Title: tsaD tRNA N6-adenosine threonylcarbamoyltransferase in Proteus mirabilis

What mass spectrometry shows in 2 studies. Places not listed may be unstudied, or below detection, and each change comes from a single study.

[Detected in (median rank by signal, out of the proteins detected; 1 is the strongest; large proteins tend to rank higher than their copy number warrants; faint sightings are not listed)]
* cultured cells | no. 630 of 1700 (1 study)
* biofilm (Proteus mirabilis with Escherichia coli with Enterococcus faecalis) | no. 1400 of 5700 (1 study)
* biofilm (Proteus mirabilis with Escherichia coli) | no. 1400 of 5300 (1 study)
* biofilm (Proteus mirabilis with Enterococcus faecalis) | no. 1300 of 5000 (1 study)